Title: GTP-binding nuclear protein (B4G1P4), Zea mays

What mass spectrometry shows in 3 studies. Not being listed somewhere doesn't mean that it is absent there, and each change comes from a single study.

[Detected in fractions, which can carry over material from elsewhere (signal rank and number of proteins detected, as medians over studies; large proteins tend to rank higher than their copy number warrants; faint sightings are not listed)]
root, soluble fraction  rank 75 of 1100 (1 study)
leaf, depleted of abundant proteins  rank 180 of 2100 (1 study)
root apoplast, apoplastic fluid  rank 320 of 1200 (1 study)